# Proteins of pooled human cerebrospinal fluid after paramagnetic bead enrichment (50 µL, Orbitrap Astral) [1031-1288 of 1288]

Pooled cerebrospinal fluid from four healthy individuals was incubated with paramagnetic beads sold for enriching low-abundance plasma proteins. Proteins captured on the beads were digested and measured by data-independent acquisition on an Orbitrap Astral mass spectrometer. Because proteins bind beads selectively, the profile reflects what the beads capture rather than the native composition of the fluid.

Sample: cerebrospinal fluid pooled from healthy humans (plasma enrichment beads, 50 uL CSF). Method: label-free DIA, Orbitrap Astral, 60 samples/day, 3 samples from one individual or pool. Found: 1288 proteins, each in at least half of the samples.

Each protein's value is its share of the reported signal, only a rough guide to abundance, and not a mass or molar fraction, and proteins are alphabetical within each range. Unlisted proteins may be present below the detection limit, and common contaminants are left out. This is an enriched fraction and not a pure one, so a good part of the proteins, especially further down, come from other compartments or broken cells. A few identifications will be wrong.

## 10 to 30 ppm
Gene	Protein	Usual location
ACHE	Acetylcholinesterase	synapse and secreted
ADAMTSL3	ADAMTS-like protein 3	secreted and extracellular space
ADGRL2	Adhesion G protein-coupled receptor L2	postsynaptic cell membrane
AK1	Adenylate kinase isoenzyme 1	cytoplasm
ANXA6	Annexin A6	cytoplasm and melanosome
AP2B1	AP-2 complex subunit beta	cell membrane and membrane
ASTN1	Astrotactin-1	cell membrane and perikaryon
ATF6	Cyclic AMP-dependent transcription factor ATF-6 alpha	endoplasmic reticulum and Golgi
ATP5F1A	ATP synthase F(1) complex subunit alpha, mitochondrial	mitochondrion and cell membrane
CAPZB	F-actin-capping protein subunit beta	cytoplasm and cytoskeleton
CAT	Catalase	peroxisome
CILP	Cartilage intermediate layer protein 1	secreted and extracellular space
CNTN5	Contactin-5	cell membrane
CNTNAP5	Contactin-associated protein-like 5	membrane
COTL1	Coactosin-like protein	cytoplasm and cytoskeleton
CPXM1	Probable carboxypeptidase X1	secreted
CRABP1	Cellular retinoic acid-binding protein 1	cytoplasm
CRIP2	Cysteine-rich protein 2	
CTSC	Dipeptidyl peptidase 1	lysosome
DCHS1	Protocadherin-16	cell membrane
DDRGK1	DDRGK domain-containing protein 1	endoplasmic reticulum
DMKN	Dermokine	secreted
ERAP1	Endoplasmic reticulum aminopeptidase 1	endoplasmic reticulum
FAM20B	Glycosaminoglycan xylosylkinase	Golgi
FAM3A	Protein FAM3A	secreted
GAL3ST4	Galactose-3-O-sulfotransferase 4	Golgi
GFAP	Glial fibrillary acidic protein	cytoplasm
GPR37L1	G-protein coupled receptor 37-like 1	cell membrane and cell projection
GRIA2	Glutamate receptor 2	cell membrane and postsynaptic cell membrane
HEPACAM	Hepatic and glial cell adhesion molecule	cytoplasm and cell membrane
HGFAC	Hepatocyte growth factor activator serine protease	secreted
IGLV3-9/IGLV3-21	Immunoglobulin lambda variable 3-9	secreted and cell membrane
ITGB1	Integrin beta-1	cell membrane and cell projection
KRT19	Keratin, type I cytoskeletal 19	
LAMP1	Lysosome-associated membrane glycoprotein 1	lysosome and endosome membrane
LNPEP	Leucyl-cystinyl aminopeptidase	cell membrane and secreted
LRP1B	Low-density lipoprotein receptor-related protein 1B	membrane
MB	Myoglobin	cytoplasm and sarcoplasm
NAXD	ATP-dependent (S)-NAD(P)H-hydrate dehydratase	mitochondrion
NLGN1	Neuroligin-1	cell membrane and postsynaptic density
NOMO3/NOMO1/NOMO2	BOS complex subunit NOMO3	endoplasmic reticulum
NPNT	Nephronectin	secreted and extracellular space
NTS	Neurotensin/neuromedin N	secreted and cytoplasmic vesicle
PCDHB5	Protocadherin beta-5	cell membrane
PDXP	Chronophin	cytoplasm and cytosol
PGD	6-phosphogluconate dehydrogenase, decarboxylating	cytoplasm
PLXDC1	Plexin domain-containing protein 1	secreted and cell membrane
PLXNA4	Plexin-A4	cell membrane
PSAT1	Phosphoserine aminotransferase	
PSMA4	Proteasome subunit alpha type-4	cytoplasm and nucleus
PSMA7	Proteasome subunit alpha type-7	cytoplasm and nucleus
PXDN	Peroxidasin homolog	secreted and extracellular space
QPCTL	Glutaminyl-peptide cyclotransferase-like protein	Golgi
RCN1	Reticulocalbin-1	endoplasmic reticulum
RDX	Radixin	cell membrane and cytoplasm
RPLP2	Large ribosomal subunit protein P2	
SEMA3E	Semaphorin-3E	secreted
TMEM108	Transmembrane protein 108	membrane and postsynaptic density
TRH	Pro-thyrotropin-releasing hormone	secreted
ULBP2	UL16-binding protein 2	cell membrane and endoplasmic reticulum
WNT6	Protein Wnt-6	secreted and extracellular space
ZP2	Zona pellucida sperm-binding protein 2	zona pellucida and cell membrane

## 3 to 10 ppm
Gene name	Name	Usual location
AAMDC	Mth938 domain-containing protein	cytoplasm
AARS1	Alanine--tRNA ligase, cytoplasmic	cytoplasm and nucleus
ABHD14B	Putative protein-lysine deacylase ABHD14B	cytoplasm and nucleus
ACO2	Aconitate hydratase, mitochondrial	mitochondrion
ACYP2	Acylphosphatase-2	
ADAMTSL4	ADAMTS-like protein 4	secreted and extracellular space
ADGRA3	Adhesion G protein-coupled receptor A3	membrane
ADH1B/ADH1A	All-trans-retinol dehydrogenase [NAD(+)] ADH1B	cytoplasm
AHCY	Adenosylhomocysteinase	cytoplasm and melanosome
ALDH9A1	4-trimethylaminobutyraldehyde dehydrogenase	cytoplasm and cytosol
ARHGAP1	Rho GTPase-activating protein 1	cytoplasm
ARL3	ADP-ribosylation factor-like protein 3	Golgi and cytoplasm
ARPC1B	Actin-related protein 2/3 complex subunit 1B	cytoplasm and cytoskeleton
ARSK	Arylsulfatase K	secreted and lysosome
ASRGL1	Isoaspartyl peptidase/L-asparaginase	cytoplasm
ASTN2	Astrotactin-2	membrane and perikaryon
ATP5IF1	ATPase inhibitor, mitochondrial	mitochondrion
AXL	Tyrosine-protein kinase receptor UFO	cell membrane
B3GNT7	UDP-GlcNAc:betaGal beta-1,3-N-acetylglucosaminyltransferase 7	Golgi
B3GNT9	UDP-GlcNAc:betaGal beta-1,3-N-acetylglucosaminyltransferase 9	Golgi
B4GALT2	Beta-1,4-galactosyltransferase 2	Golgi
BSG	Basigin	melanosome and cell membrane
CADM4	Cell adhesion molecule 4	membrane
CAPN1	Calpain-1 catalytic subunit	cytoplasm and cell membrane
CAPZA2	F-actin-capping protein subunit alpha-2	
CD44	CD44 antigen	cell membrane and cell projection
CD82	CD82 antigen	cell membrane and cytoplasmic vesicle
CDH18	Cadherin-18	cell membrane
CDH7	Cadherin-7	cell membrane
CDH8	Cadherin-8	cell membrane
CEND1	Cell cycle exit and neuronal differentiation protein 1	membrane
CFHR1	Complement factor H-related protein 1	secreted
CHIT1	Chitotriosidase-1	secreted and lysosome
CHST12	Carbohydrate sulfotransferase 12	Golgi
CHST7	Carbohydrate sulfotransferase 7	Golgi
COLEC10	Collectin-10	secreted and Golgi
COLEC12	Collectin-12	membrane
CPD	Carboxypeptidase D	cell membrane
CRLF1	Cytokine receptor-like factor 1	secreted
CRYZ	Quinone oxidoreductase	cytoplasm
CTSO	Cathepsin O	lysosome
CTSZ	Cathepsin Z	lysosome
CXCL12	Stromal cell-derived factor 1	secreted
CYRIB	CYFIP-related Rac1 interactor B	membrane and mitochondrion
DDX23	Probable ATP-dependent RNA helicase DDX23	nucleus and chromosome
DNAJB11	DnaJ homolog subfamily B member 11	endoplasmic reticulum
DPP6	A-type potassium channel modulatory protein DPP6	cell membrane
DPYSL3	Dihydropyrimidinase-related protein 3	cytoplasm and cell projection
DRAXIN	Draxin	secreted
EFHD2	EF-hand domain-containing protein D2	membrane raft
EFNB3	Ephrin-B3	membrane
EGFR	Epidermal growth factor receptor	cell membrane and endoplasmic reticulum
EIF4A1	Eukaryotic initiation factor 4A-I	cytoplasm and perinuclear region
ERP29	Endoplasmic reticulum resident protein 29	endoplasmic reticulum and melanosome
FAIM2	Protein lifeguard 2	cell membrane and membrane raft
FAM171A1	Protein FAM171A1	cell membrane
FAM177A1	Protein FAM177A1	
FAM20A	Pseudokinase FAM20A	secreted and Golgi
FAT3	Protocadherin Fat 3	membrane
FBP1	Fructose-1,6-bisphosphatase 1	
FCER1G	High affinity immunoglobulin epsilon receptor subunit gamma	cell membrane
FCGR3A	Low affinity immunoglobulin gamma Fc region receptor III-A	cell membrane and secreted
FDPS	Farnesyl pyrophosphate synthase	cytoplasm
FHL1	Four and a half LIM domains protein 1	cytoplasm and nucleus
FJX1	Four-jointed box protein 1	secreted
FLNB	Filamin-B	cytoplasm and cell cortex
FREM2	FRAS1-related extracellular matrix protein 2	cell membrane
FRRS1L	DOMON domain-containing protein FRRS1L	cell membrane and synapse
FUT8	Alpha-(1,6)-fucosyltransferase	Golgi
GDI1	Rab GDP dissociation inhibitor alpha	cytoplasm and Golgi
GFRA3	GDNF family receptor alpha-3	cell membrane
GLIPR2	Golgi-associated plant pathogenesis-related protein 1	Golgi
GNB1/GNB2/GNB4	Guanine nucleotide-binding protein G(I)/G(S)/G(T) subunit beta-1	
GPM6A	Neuronal membrane glycoprotein M6-a	cell membrane and cell projection
GRN	Progranulin	secreted and lysosome
HDHD2	Haloacid dehalogenase-like hydrolase domain-containing protein 2	
HIBADH	3-hydroxyisobutyrate dehydrogenase, mitochondrial	mitochondrion
HLA-A	HLA class I histocompatibility antigen, A alpha chain	cell membrane and endoplasmic reticulum
HLA-DRB1	HLA class II histocompatibility antigen, DRB1 beta chain	cell membrane and endoplasmic reticulum
HPCAL1/NCALD/HPCA	Hippocalcin-like protein 1	membrane
HPD	4-hydroxyphenylpyruvate dioxygenase	cytoplasm and endoplasmic reticulum
HSPA4	Heat shock 70 kDa protein 4	cytoplasm
IGFBPL1	Insulin-like growth factor-binding protein-like 1	secreted
IGHV3-9/IGHV3-43D	Immunoglobulin heavy variable 3-9	secreted and cell membrane
IQGAP1	Ras GTPase-activating-like protein IQGAP1	cell membrane and nucleus
KIT	Mast/stem cell growth factor receptor Kit	cell membrane and cytoplasm
LCN2	Neutrophil gelatinase-associated lipocalin	secreted and cytoplasmic granule lumen
LEFTY2	Left-right determination factor 2	secreted
LGMN	Legumain	lysosome
LRFN2	Leucine-rich repeat and fibronectin type-III domain-containing protein 2	membrane and synapse
LRRC17	Leucine-rich repeat-containing protein 17	secreted and extracellular space
LRRC57	Leucine-rich repeat-containing protein 57	membrane
LRRTM1	Leucine-rich repeat transmembrane neuronal protein 1	cell membrane and postsynaptic cell membrane
LTBP3	Latent-transforming growth factor beta-binding protein 3	secreted and extracellular space
MAMDC2	MAM domain-containing protein 2	secreted and extracellular space
MARCKSL1	MARCKS-related protein	cytoplasm and cytoskeleton
MIA3	Transport and Golgi organization protein 1 homolog	endoplasmic reticulum
MMP19	Matrix metalloproteinase-19	secreted and extracellular space
MMP3	Stromelysin-1	secreted and extracellular space
MOXD1	DBH-like monooxygenase protein 1	endoplasmic reticulum
MPST	3-mercaptopyruvate sulfurtransferase	cytoplasm and mitochondrion
MRC2	C-type mannose receptor 2	membrane
MYL1/MYL3	Myosin light chain 1/3, skeletal muscle isoform	
NAGA	Alpha-N-acetylgalactosaminidase	lysosome
NME3	Nucleoside diphosphate kinase 3	mitochondrion and cytoplasm
NTNG2	Netrin-G2	cell membrane
OLFML2A	Olfactomedin-like protein 2A	secreted
PAK1	Serine/threonine-protein kinase PAK 1	cytoplasm and cell junction
PCDHA7/PCDHA6/PCDHA4/…	Protocadherin alpha-7	cell membrane
PDCD6	Programmed cell death protein 6	endoplasmic reticulum and cytoplasmic vesicle
PEA15	Astrocytic phosphoprotein PEA-15	cytoplasm
PGLS	6-phosphogluconolactonase	cytoplasm
PGM2	Phosphopentomutase	cytoplasm and cytosol
PGP	Glycerol-3-phosphate phosphatase	
PILRA	Paired immunoglobulin-like type 2 receptor alpha	cell membrane and secreted
PLXNB1	Plexin-B1	cell membrane and secreted
PON2	Serum paraoxonase/arylesterase 2	membrane
PPP3R1	Calcineurin subunit B type 1	cytoplasm and cytosol
PRL	Prolactin	secreted
PSMA2	Proteasome subunit alpha type-2	cytoplasm and nucleus
PSMA6	Proteasome subunit alpha type-6	cytoplasm and nucleus
PTPRG	Receptor-type tyrosine-protein phosphatase gamma	membrane
PTPRU	Receptor-type tyrosine-protein phosphatase U	cell junction and cell membrane
PYCARD	Apoptosis-associated speck-like protein containing a CARD	cytoplasm and inflammasome
PZP	Pregnancy zone protein	secreted
RAB2A	Ras-related protein Rab-2A	endoplasmic reticulum and melanosome
RAB4B	Ras-related protein Rab-4B	cell membrane and early endosome membrane
RAB5C	Ras-related protein Rab-5C	cell membrane and early endosome membrane
RAB7A	Ras-related protein Rab-7a	cytoplasmic vesicle and phagosome membrane
RAP2A	Ras-related protein Rap-2a	midbody and cell projection
RGN	Regucalcin	cytoplasm
RNASE3	Eosinophil cationic protein	secreted
RSU1	Ras suppressor protein 1	
RTN4RL1	Reticulon-4 receptor-like 1	cell membrane and membrane raft
S100B	Protein S100-B	cytoplasm and nucleus
SARAF	Store-operated calcium entry-associated regulatory factor	endoplasmic reticulum
SCIN	Scinderin	cytoplasm and cytoskeleton
SELENOM	Selenoprotein M	cytoplasm and perinuclear region
SEMA4A	Semaphorin-4A	cell membrane
SEMA4C	Semaphorin-4C	postsynaptic density membrane and cytoplasmic vesicle
SEMA6D	Semaphorin-6D	cell membrane and cytoplasm
SERPINA7	Thyroxine-binding globulin	secreted
SERPINB9	Serpin B9	cytoplasm
SKP1	S-phase kinase-associated protein 1	
SNCB	Beta-synuclein	cytoplasm
SNX3	Sorting nexin-3	early endosome and cytoplasmic vesicle
SORT1	Sortilin	Golgi and endosome membrane
SPINT2	Kunitz-type protease inhibitor 2	cell membrane and cytoplasm
ST3GAL4	CMP-N-acetylneuraminate-beta-galactosamide-alpha-2,3-sialyltransferase 4	Golgi and secreted
ST6GALNAC5	Alpha-N-acetylgalactosaminide alpha-2,6-sialyltransferase 5	Golgi
STC1	Stanniocalcin-1	secreted
STIP1	Stress-induced-phosphoprotein 1	cytoplasm and nucleus
STMN3	Stathmin-3	Golgi and cell projection
STX1B	Syntaxin-1B	membrane and nucleus
SULF2	Extracellular sulfatase Sulf-2	endoplasmic reticulum and Golgi
SYN1	Synapsin-1	synapse and Golgi
SYT2	Synaptotagmin-2	cytoplasmic vesicle and secretory vesicle
TAGLN2	Transgelin-2	
THBS3	Thrombospondin-3	
TIMP3	Metalloproteinase inhibitor 3	secreted and extracellular space
TKFC	Triokinase/FMN cyclase	
TLN1	Talin-1	cell projection and ruffle membrane
TMEM25	Transmembrane protein 25	cell membrane and secreted
TMEM59L	Transmembrane protein 59-like	Golgi
TNFSF13	Tumor necrosis factor ligand superfamily member 13	secreted
TNN	Tenascin-N	secreted and extracellular space
TPP1	Tripeptidyl-peptidase 1	lysosome and melanosome
TPST1	Protein-tyrosine sulfotransferase 1	Golgi
UBA1	Ubiquitin-like modifier-activating enzyme 1	cytoplasm and mitochondrion
UBL3	Ubiquitin-like protein 3	cell membrane
UBQLN2	Ubiquilin-2	cytoplasm and nucleus
UGGT1	UDP-glucose:glycoprotein glucosyltransferase 1	endoplasmic reticulum
UNC5C	Netrin receptor UNC5C	cell membrane and cell surface
VAPB	Vesicle-associated membrane protein-associated protein B/C	endoplasmic reticulum
VWA1	von Willebrand factor A domain-containing protein 1	secreted and extracellular space
YWHAG	14-3-3 protein gamma	cytoplasm and cytosol
YWHAH	14-3-3 protein eta	
ZYX	Zyxin	cytoplasm and cytoskeleton

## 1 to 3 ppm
Symbol	Description	Usual location
ARSG	Arylsulfatase G	lysosome
BIN1	Myc box-dependent-interacting protein 1	nucleus and cytoplasm
BLMH	Bleomycin hydrolase	cytoplasm and cytoplasmic granule
BLVRB	Flavin reductase (NADPH)	cytoplasm
CD74	HLA class II histocompatibility antigen gamma chain	cell membrane and endoplasmic reticulum
FBN2	Fibrillin-2	secreted and extracellular space
GRIA1	Glutamate receptor 1	cell membrane and endoplasmic reticulum
HSPD1	60 kDa heat shock protein, mitochondrial	mitochondrion
LOXL3	Lysyl oxidase homolog 3	secreted and extracellular space
LPA	Apolipoprotein(a)	
MENT	Protein MENT	secreted
NOTUM	Palmitoleoyl-protein carboxylesterase NOTUM	secreted
NSFL1C	NSFL1 cofactor p47	nucleus and Golgi
PLA1A	Phospholipase A1 member A	secreted
PLCD1	1-phosphatidylinositol 4,5-bisphosphate phosphodiesterase delta-1	
SLIT3	Slit homolog 3 protein	secreted
THSD7A	Thrombospondin type-1 domain-containing protein 7A	cell membrane and cell projection
XPNPEP1	Xaa-Pro aminopeptidase 1	cytoplasm and cytosol